Title: Alanine racemase (Amuc_1850) in Akkermansia muciniphila [B2UN53]

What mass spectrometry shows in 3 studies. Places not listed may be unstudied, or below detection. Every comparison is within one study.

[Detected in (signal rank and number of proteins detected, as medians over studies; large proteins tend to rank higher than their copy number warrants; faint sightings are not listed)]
- cultured cells  rank 430 of 950 (2 studies, 230 to 640)

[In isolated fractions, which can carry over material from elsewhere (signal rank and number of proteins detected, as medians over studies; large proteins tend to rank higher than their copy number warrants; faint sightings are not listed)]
- cultured cells, extracellular vesicles  rank 190 of 1200 (1 study)
- cultured cells, EV-free supernatant  rank 310 of 1000 (1 study)